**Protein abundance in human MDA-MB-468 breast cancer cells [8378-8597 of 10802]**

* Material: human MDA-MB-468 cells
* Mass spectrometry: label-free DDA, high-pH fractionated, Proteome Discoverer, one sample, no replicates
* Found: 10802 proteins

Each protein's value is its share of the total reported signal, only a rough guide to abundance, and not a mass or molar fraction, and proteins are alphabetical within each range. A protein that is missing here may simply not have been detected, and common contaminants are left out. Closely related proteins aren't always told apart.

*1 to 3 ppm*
* ABCA1, Phospholipid-transporting ATPase ABCA1
* ABLIM3, Actin-binding LIM protein 3
* ACACB, Acetyl-CoA carboxylase 2
* ACSM3, Acyl-coenzyme A synthetase ACSM3, mitochondrial
* ACTR3B, Actin-related protein 3B
* AIG1, Androgen-induced gene 1 protein
* AMN1, Protein AMN1 homolog
* ANTKMT, Adenine nucleotide translocase lysine N-methyltransferase
* APBA1, Amyloid-beta A4 precursor protein-binding family A member 1
* ARAP3, Arf-GAP with Rho-GAP domain, ANK repeat and PH domain-containing protein 3
* ARHGEF4, Rho guanine nucleotide exchange factor 4
* ARID5A, AT-rich interactive domain-containing protein 5A
* ARMCX3, Armadillo repeat-containing X-linked protein 3
* ASB7, Ankyrin repeat and SOCS box protein 7
* ATXN7L3, Ataxin-7-like protein 3
* AZI2, 5-azacytidine-induced protein 2
* BAHD1, Bromo adjacent homology domain-containing 1 protein
* BORCS8, BLOC-1-related complex subunit 8
* BTRC, F-box/WD repeat-containing protein 1A
* CADM1, Cell adhesion molecule 1
* CCNQ, Cyclin-Q
* CDPF1, Cysteine-rich DPF motif domain-containing protein 1
* CDX2, Homeobox protein CDX-2
* CELF2, CUGBP Elav-like family member 2
* CENPM, Centromere protein M
* CEP15, Centrosomal protein 15
* CERCAM, Inactive glycosyltransferase 25 family member 3
* CERK, Ceramide kinase
* CFH, Complement factor H
* CGAS, Cyclic GMP-AMP synthase
* CLCN5, H(+)/Cl(-) exchange transporter 5
* CLN3, Battenin
* CLUAP1, Clusterin-associated protein 1
* CNST, Consortin
* COPRS, Coordinator of PRMT5 and differentiation stimulator
* CREM, cAMP-responsive element modulator
* CRIP1, Cysteine-rich protein 1
* CRISP3, Cysteine-rich secretory protein 3
* CYB5D2, Neuferricin
* CYBRD1, Plasma membrane ascorbate-dependent reductase CYBRD1
* DCLK1, Serine/threonine-protein kinase DCLK1
* DEPDC1B, DEP domain-containing protein 1B
* DESI2, Deubiquitinase DESI2
* DHRS2, Dehydrogenase/reductase SDR family member 2, mitochondrial
* DMAC1, Distal membrane-arm assembly complex protein 1
* DMTN, Dematin
* DMWD, Dystrophia myotonica WD repeat-containing protein
* DNM1, Dynamin-1
* E2F2, Transcription factor E2F2
* E2F3, Transcription factor E2F3
* E2F5, Transcription factor E2F5
* EFNB1, Ephrin-B1
* ENKD1, Enkurin domain-containing protein 1
* ENO3, Beta-enolase
* EOLA2, Protein EOLA2
* EPHX4, Epoxide hydrolase 4
* ERC2, ERC protein 2
* ESCO1, N-acetyltransferase ESCO1
* EVA1B, Protein eva-1 homolog B
* FAM110C, Protein FAM110C
* FBN1, Fibrillin-1
* FBXO46, F-box only protein 46
* FILIP1, Filamin-A-interacting protein 1
* FLRT3, Leucine-rich repeat transmembrane protein FLRT3
* FLT4, Vascular endothelial growth factor receptor 3
* FRMD5, FERM domain-containing protein 5
* FRY, Protein furry homolog
* GPBP1, Vasculin
* GPC6, Glypican-6
* GPRC5B, G-protein coupled receptor family C group 5 member B
* GTDC1, tRNA-queuosine alpha-mannosyltransferase
* GYG2, Glycogenin-2
* HGD, Homogentisate 1,2-dioxygenase
* HIGD1A, HIG1 domain family member 1A, mitochondrial
* HSF2, Heat shock factor protein 2
* IDUA, Alpha-L-iduronidase
* ING5, Inhibitor of growth protein 5
* JMJD4, 2-oxoglutarate and iron-dependent oxygenase JMJD4
* KATNAL1, Katanin p60 ATPase-containing subunit A-like 1
* KBTBD6, Kelch repeat and BTB domain-containing protein 6
* KCNK1, Potassium channel subfamily K member 1
* KDM6B, Lysine-specific demethylase 6B
* KIAA0753, Protein moonraker
* KIAA1549L, UPF0606 protein KIAA1549L
* KLHDC8B, Kelch domain-containing protein 8B
* KLHL15, Kelch-like protein 15
* KLHL20, Kelch-like protein 20
* KSR1, Kinase suppressor of Ras 1
* LAMA4, Laminin subunit alpha-4
* LHFPL2, LHFPL tetraspan subfamily member 2 protein
* LNX2, Ligand of Numb protein X 2
* LPIN2, Phosphatidate phosphatase LPIN2
* LPIN3, Phosphatidate phosphatase LPIN3
* LRP11, Low-density lipoprotein receptor-related protein 11
* LTBP1, Latent-transforming growth factor beta-binding protein 1
* MAP2K6, Dual specificity mitogen-activated protein kinase kinase 6
* MARVELD3, MARVEL domain-containing protein 3
* MED9, Mediator of RNA polymerase II transcription subunit 9
* MEIS1, Homeobox protein Meis1
* METTL21A, Protein N-lysine methyltransferase METTL21A
* METTL25B, Methyltransferase-like protein 25B
* MFSD8, Major facilitator superfamily domain-containing protein 8
* MGAT5, Alpha-1,6-mannosylglycoprotein 6-beta-N-acetylglucosaminyltransferase A
* MGST2, Microsomal glutathione S-transferase 2
* MLF1, Myeloid leukemia factor 1
* MMP15, Matrix metalloproteinase-15
* MSANTD2, Myb/SANT-like DNA-binding domain-containing protein 2
* MSI1, RNA-binding protein Musashi homolog 1
* MUC13, Mucin-13
* MUC15, Mucin-15
* MXRA8, Matrix remodeling-associated protein 8
* NAGPA, N-acetylglucosamine-1-phosphodiester alpha-N-acetylglucosaminidase
* NDEL1, Nuclear distribution protein nudE-like 1
* NEIL3, Endonuclease 8-like 3
* NEURL3, E3 ubiquitin-protein ligase NEURL3
* NFATC1, Nuclear factor of activated T-cells, cytoplasmic 1
* NFATC4, Nuclear factor of activated T-cells, cytoplasmic 4
* NHLRC3, NHL repeat-containing protein 3
* NPRL3, GATOR1 complex protein NPRL3
* NR2F2, COUP transcription factor 2
* NR4A1, Nuclear receptor subfamily 4immunitygroup A member 1
* NRP1, Neuropilin-1
* NUDT14, Uridine diphosphate glucose pyrophosphatase NUDT14
* OASL, 2'-5'-oligoadenylate synthase-like protein
* PARP8, Protein mono-ADP-ribosyltransferase PARP8
* PDGFRA, Platelet-derived growth factor receptor alpha
* PDLIM3, PDZ and LIM domain protein 3
* PDP2, [Pyruvate dehydrogenase [acetyl-transferring]]-phosphatase 2, mitochondrial
* PDZK1, Na(+)/H(+) exchange regulatory cofactor NHE-RF3
* PERP, p53 apoptosis effector related to PMP-22
* PEX12, Peroxisome assembly protein 12
* PIP5K1C, Phosphatidylinositol 4-phosphate 5-kinase type-1 gamma
* PITPNM2, Membrane-associated phosphatidylinositol transfer protein 2
* PITPNM3, Membrane-associated phosphatidylinositol transfer protein 3
* PLXND1, Plexin-D1
* POLI, DNA polymerase iota
* POSTN, Periostin
* PPARD, Peroxisome proliferator-activated receptor delta
* PPARG, Peroxisome proliferator-activated receptor gamma
* PPP1R35, Protein phosphatase 1 regulatory subunit 35
* PRKAA2, 5'-AMP-activated protein kinase catalytic subunit alpha-2
* PRKAG2, 5'-AMP-activated protein kinase subunit gamma-2
* PRMT2, Protein arginine N-methyltransferase 2
* PROCR, Endothelial protein C receptor
* PRPF40B, Pre-mRNA-processing factor 40 homolog B
* PRPH, Peripherin
* PTPDC1, Protein tyrosine phosphatase domain-containing protein 1
* PTPRM, Receptor-type tyrosine-protein phosphatase mu
* PWWP2B, PWWP domain-containing protein 2B
* QPCT, Glutaminyl-peptide cyclotransferase
* RCSD1, CapZ-interacting protein
* RFXANK, DNA-binding protein RFXANK
* RHBDD2, Rhomboid domain-containing protein 2
* RMI2, RecQ-mediated genome instability protein 2
* RNF135, E3 ubiquitin-protein ligase RNF135
* RNF19A, E3 ubiquitin-protein ligase RNF19A
* RTTN, Rotatin
* SATB1, DNA-binding protein SATB1
* SCARA3, Scavenger receptor class A member 3
* SENP2, Sentrin-specific protease 2
* SERPINB9, Serpin B9
* SGO1, Shugoshin 1
* SH2B2, SH2B adapter protein 2
* SLC12A8, Solute carrier family 12 member 8
* SLC19A2, Thiamine transporter 1
* SLC25A21, Mitochondrial 2-oxodicarboxylate carrier
* SLC37A1, Glucose-6-phosphate exchanger SLC37A1
* SLC44A3, Choline transporter-like protein 3
* SLC9A8, Sodium/hydrogen exchanger 8
* SNAPC2, snRNA-activating protein complex subunit 2
* SOCS6, Suppressor of cytokine signaling 6
* SORCS2, VPS10 domain-containing receptor SorCS2
* SPHK2, Sphingosine kinase 2
* SPOPL, Speckle-type POZ protein-like
* SPTLC3, Serine palmitoyltransferase 3
* SRGAP3, SLIT-ROBO Rho GTPase-activating protein 3
* SRR, Serine racemase
* STK32C, Serine/threonine-protein kinase 32C
* STX2, Syntaxin-2
* SVBP, Small vasohibin-binding protein
* TARS3, Threonine--tRNA ligase 2, cytoplasmic
* TBC1D31, TBC1 domain family member 31
* TBX3, T-box transcription factor TBX3
* TCF19, Transcription factor 19
* TDRP, Testis development-related protein
* TFE3, Transcription factor E3
* TGFBR2, TGF-beta receptor type-2
* TGIF2LX, Homeobox protein TGIF2LX
* TLCD4, TLC domain-containing protein 4
* TMCO6, Transmembrane and coiled-coil domain-containing protein 6
* TMEM132E, Transmembrane protein 132E
* TMEM141, Transmembrane protein 141
* TMEM167B, Protein kish-B
* TMEM185B, Transmembrane protein 185B
* TNFSF10, Tumor necrosis factor ligand superfamily member 10
* TRERF1, Transcriptional-regulating factor 1
* TREX1, Three-prime repair exonuclease 1
* TTLL5, Tubulin polyglutamylase TTLL5
* UBIAD1, UbiA prenyltransferase domain-containing protein 1
* UMAD1, UBAP1-MVB12-associated (UMA)-domain containing protein 1
* USP46, Ubiquitin carboxyl-terminal hydrolase 46
* VWA5A, von Willebrand factor A domain-containing protein 5A
* WDR25, WD repeat-containing protein 25
* ZC2HC1A, Zinc finger C2HC domain-containing protein 1A
* ZCCHC2, Zinc finger CCHC domain-containing protein 2
* ZMYM6, Zinc finger MYM-type protein 6
* ZNF16, Zinc finger protein 16
* ZNF234, Zinc finger protein 234
* ZNF250, Zinc finger protein 250
* ZNF28, Zinc finger protein 28
* ZNF467, Zinc finger protein 467
* ZNF521, Zinc finger protein 521
* ZNF597, Zinc finger protein 597
* ZNF625, Zinc finger protein 625
* ZNF670, Zinc finger protein 670
* ZNF704, Zinc finger protein 704
* ZNF71, Endothelial zinc finger protein induced by tumor necrosis factor alpha
* ZNF711, Zinc finger protein 711
* ZNF829, Zinc finger protein 829
* ZSCAN5A, Zinc finger and SCAN domain-containing protein 5A